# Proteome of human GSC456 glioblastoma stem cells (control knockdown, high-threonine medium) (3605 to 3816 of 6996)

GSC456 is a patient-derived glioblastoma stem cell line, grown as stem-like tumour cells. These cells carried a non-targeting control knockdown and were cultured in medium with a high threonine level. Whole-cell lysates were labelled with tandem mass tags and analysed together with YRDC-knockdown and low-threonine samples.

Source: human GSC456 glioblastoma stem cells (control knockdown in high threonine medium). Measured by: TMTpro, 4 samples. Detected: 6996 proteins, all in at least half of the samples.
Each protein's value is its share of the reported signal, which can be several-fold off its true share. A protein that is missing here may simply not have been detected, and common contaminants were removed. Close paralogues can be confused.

CHN1 [P15882]: 64 ppm; COX7A2L [O14548]: 64 ppm; ERCC6L [Q2NKX8]: 64 ppm; IGFBP5 [P24593]: 64 ppm; CEP250 [Q9BV73]: 64 ppm; CERS2 [Q96G23]: 64 ppm; SIRT5 [Q9NXA8]: 64 ppm; RGS10 [O43665]: 64 ppm; KIF7 [Q2M1P5]: 64 ppm; C19orf70 [A0A140TA86]: 64 ppm; TMX2 [Q9Y320]: 64 ppm; TMEM109 [Q9BVC6]: 64 ppm; TPMT [P51580]: 64 ppm; ADAM22 [Q9P0K1]: 64 ppm; UBE2Z [Q9H832]: 64 ppm; BICD1 [Q96G01]: 64 ppm; CROT [Q9UKG9]: 63 ppm; BRD2 [A0A140T9E9]: 63 ppm.
GABARAPL2 [P60520]: 63 ppm; FN3K [Q9H479]: 63 ppm; TRAF6 [Q9Y4K3]: 63 ppm; GALE [Q14376]: 63 ppm; DR1 [Q01658]: 63 ppm; PARD3 [Q5VWV2]: 63 ppm; PDE4DIP [A0A087WVF8]: 63 ppm; CYP20A1 [Q6UW02]: 63 ppm; SAAL1 [Q96ER3]: 63 ppm; SETD2 [Q9BYW2]: 63 ppm; CHMP4A [Q9BY43]: 63 ppm; SEPSECS [Q9HD40]: 63 ppm; SMARCA1 [B7ZLQ5]: 63 ppm; RELL1 [Q8IUW5]: 63 ppm; RPIA [P49247]: 63 ppm; NEFH [P12036]: 63 ppm; EHMT1 [Q9H9B1]: 63 ppm; UBQLN1 [Q9UMX0]: 63 ppm.
ACTR5 [Q9H9F9]: 63 ppm; ATP1B1 [P05026]: 63 ppm; VMP1 [Q96GC9]: 63 ppm; NDUFS8 [O00217]: 63 ppm; MXRA7 [P84157]: 63 ppm; PJA2 [O43164]: 63 ppm; RPA3 [P35244]: 63 ppm; TUBB4A [P04350]: 63 ppm; OPLAH [O14841]: 63 ppm; TRMU [O75648]: 63 ppm; FKBP2 [P26885]: 63 ppm; CLPTM1 [O96005]: 62 ppm; FHL2 [A0A0A0MSG2]: 62 ppm; MZT2A [Q6P582]: 62 ppm; SLC25A15 [Q9Y619]: 62 ppm; TRA2A [Q13595]: 62 ppm; MRM3 [Q9HC36]: 62 ppm; TIMM9 [Q9Y5J7]: 62 ppm.
DNAJC9 [Q8WXX5]: 62 ppm; KIF13A [Q9H1H9]: 62 ppm; NXF1 [Q9UBU9]: 62 ppm; ATP6V0D1 [F5GYQ1]: 62 ppm; ATG5 [Q9H1Y0]: 62 ppm; Leucine-rich repeat-containing protein 57 (A0A3B3ISV5): 62 ppm; RABGAP1L [Q5R372]: 62 ppm; TK1 [P04183]: 62 ppm; RAB34 [Q9BZG1]: 62 ppm; ITGA5 [P08648]: 62 ppm; MRPL48 [Q96GC5]: 62 ppm; GLB1 [P16278]: 62 ppm; HEATR1 [Q9H583]: 62 ppm; UFC1 [Q9Y3C8]: 62 ppm; HEATR3 [Q7Z4Q2]: 62 ppm; GBP2 [P32456]: 62 ppm; FPGS [Q05932]: 62 ppm; C17orf75 [Q9HAS0]: 62 ppm.
WDR77 [Q9BQA1]: 62 ppm; SREK1 [Q8WXA9]: 62 ppm; DPH1 [Q9BZG8]: 62 ppm; TRIM65 [Q6PJ69]: 61 ppm; PHF23 [Q9BUL5]: 61 ppm; UBR1 [Q8IWV7]: 61 ppm; GGA2 [Q9UJY4]: 61 ppm; STK39 [Q9UEW8]: 61 ppm; LARP6 [Q9BRS8]: 61 ppm; L1CAM [P32004]: 61 ppm; MED8 [Q96G25]: 61 ppm; SLC25A25 [Q6KCM7]: 61 ppm; ITSN2 [Q9NZM3]: 61 ppm; CTU2 [H3BSW6]: 61 ppm; MADD [A0A0A0MRB5]: 61 ppm; WARS2 [Q9UGM6]: 61 ppm; APOO [Q9BUR5]: 61 ppm; EVL [Q9UI08]: 61 ppm.
NFIA [B1AKN7]: 61 ppm; POLR2E [P19388]: 61 ppm; RPP38 [P78345]: 61 ppm; NLRX1 [Q86UT6]: 61 ppm; WDR19 [Q8NEZ3]: 61 ppm; ARMC10 [Q8N2F6]: 61 ppm; MRPS10 [P82664]: 61 ppm; SLC38A10 [Q9HBR0]: 61 ppm; AFG2B [Q9BVQ7]: 61 ppm; TMEM245 [Q9H330]: 61 ppm; ZGPAT [Q8N5A5]: 61 ppm; ITGB5 [P18084]: 61 ppm; COMMD2 [Q86X83]: 61 ppm; NARS2 [Q96I59]: 61 ppm; SLC26A2 [P50443]: 61 ppm; POLD2 [P49005]: 60 ppm; LSM7 [Q9UK45]: 60 ppm; SURF1 [Q15526]: 60 ppm.
WDR18 [Q9BV38]: 60 ppm; MRPL24 [Q96A35]: 60 ppm; RNF126 [K7EIY6]: 60 ppm; DGLUCY [H0YB09]: 60 ppm; VPS16 [Q9H269]: 60 ppm; GPR107 [G5E994]: 60 ppm; LAMTOR5 [R4GMU8]: 60 ppm; PLA2G15 [Q8NCC3]: 60 ppm; NACAD [O15069]: 60 ppm; TRIP4 [Q15650]: 60 ppm; UNC119B [A6NIH7]: 60 ppm; TRIM9 [Q9C026]: 60 ppm; THG1L [Q9NWX6]: 60 ppm; EPHB3 [P54753]: 60 ppm; FNTA [P49354]: 60 ppm; SLC12A9 [Q9BXP2]: 60 ppm; POFUT2 [Q9Y2G5]: 60 ppm; URI1 [O94763]: 60 ppm.
MTMR3 [G5E953]: 60 ppm; C2orf49 [Q9BVC5]: 60 ppm; RPAP1 [Q9BWH6]: 60 ppm; HACD2 [Q6Y1H2]: 60 ppm; HDGFRP3 [A0A024R216]: 60 ppm; ARHGAP21 [Q5T5U3]: 59 ppm; ITPR2 [Q14571]: 59 ppm; SC5D [O75845]: 59 ppm; SLC25A20 [O43772]: 59 ppm; STAG1 [Q8WVM7]: 59 ppm; TMEM11 [P17152]: 59 ppm; AP2S1 [M0R0N4]: 59 ppm; SETD7 [Q8WTS6]: 59 ppm; IGFBP2 [P18065]: 59 ppm; MARK2 [E9PC69]: 59 ppm; SRP9 [P49458]: 59 ppm; CAMK2G [A0A2Q3DQE3]: 59 ppm; ACTR3B [Q9P1U1]: 59 ppm.
ARFIP2 [P53365]: 59 ppm; CSNK2B [P67870]: 59 ppm; VKORC1 [Q9BQB6]: 59 ppm; PSMG4 [Q5JS54]: 59 ppm; FADS1 [A0A0A0MR51]: 59 ppm; RETSAT [Q6NUM9]: 59 ppm; PRMT6 [Q96LA8]: 59 ppm; MRPL53 [Q96EL3]: 59 ppm; EED [O75530]: 59 ppm; PRKAB2 [O43741]: 58 ppm; TUBGCP6 [Q96RT7]: 58 ppm; RBPMS [B4E3T4]: 58 ppm; MKRN2 [Q9H000]: 58 ppm; WDR17 [E7ESC9]: 58 ppm; SCARF2 [A0A096LNX8]: 58 ppm; ALG2 [Q9H553]: 58 ppm; AGPAT5 [Q9NUQ2]: 58 ppm; TAF6 [P49848]: 58 ppm.
SMAP1 [Q8IYB5]: 58 ppm; UBE2T [Q9NPD8]: 58 ppm; VPS52 [Q8N1B4]: 58 ppm; LRRC20 [Q8TCA0]: 58 ppm; NEK6 [Q9HC98]: 58 ppm; SYNRG [Q9UMZ2]: 58 ppm; PAK1IP1 [Q9NWT1]: 58 ppm; CDC37L1 [Q7L3B6]: 58 ppm; SNUPN [O95149]: 58 ppm; PRIM2 [P49643]: 58 ppm; RPUSD4 [Q96CM3]: 58 ppm; ADGRE5 [P48960]: 58 ppm; ACP2 [P11117]: 58 ppm; CTCF [P49711]: 58 ppm; NFATC4 [Q14934]: 58 ppm; SDE2 [Q6IQ49]: 58 ppm; NFKBIB [G5E9C2]: 58 ppm; POLR3E [A0A0C4DH01]: 58 ppm.
CIP2A [A0A087X211]: 58 ppm; CARHSP1 [Q9Y2V2]: 58 ppm; CD151 [K4DIA7]: 58 ppm; GNPNAT1 [Q96EK6]: 57 ppm; JAG1 [P78504]: 57 ppm; STX6 [O43752]: 57 ppm; NDUFAF5 [Q5TEU4]: 57 ppm; ANP32B [Q92688]: 57 ppm; ABCB10 [Q9NRK6]: 57 ppm; JSRP1 [Q96MG2]: 57 ppm; PKD2 [Q13563]: 57 ppm; PLEKHG1 [Q9ULL1]: 57 ppm; MED28 [Q9H204]: 57 ppm; BBS2 [Q9BXC9]: 57 ppm; ANKRD40 [Q6AI12]: 57 ppm; PCF11 [O94913]: 57 ppm; BID [P55957]: 57 ppm; VIPAS39 [G3V4K3]: 57 ppm.
HSCB [Q8IWL3]: 57 ppm; SMAP [O00193]: 57 ppm; PPP4R3B [Q5MIZ7]: 57 ppm; FBXL20 [Q96IG2]: 57 ppm; PDRG1 [Q9NUG6]: 57 ppm; VTI1B [Q9UEU0]: 57 ppm; KCTD3 [Q9Y597]: 57 ppm; MDP1 [Q86V88]: 57 ppm; SNTB1 [Q13884]: 57 ppm; TOR1B [O14657]: 57 ppm; DGKZ [Q13574]: 57 ppm; NDUFAF7 [Q7L592]: 57 ppm; TAX1BP1 [B8ZZD4]: 57 ppm; AAK1 [E9PG46]: 57 ppm.